== Peroxidase (LOC123157228), Triticum aestivum [A0A3B6SFH1] ==

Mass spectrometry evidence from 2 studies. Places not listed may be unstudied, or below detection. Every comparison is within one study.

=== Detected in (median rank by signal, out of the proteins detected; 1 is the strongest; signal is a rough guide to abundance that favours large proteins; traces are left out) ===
- leaf; rank 1400 of 4100 (1 study)
- root; rank 2200 of 6100 (1 study)

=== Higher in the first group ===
- drought (20% PEG-6000, 8 days) vs control, in leaves of hydroponically grown wheat seedlings (cultivar Leningradskaya 6): 2.8× (n=3)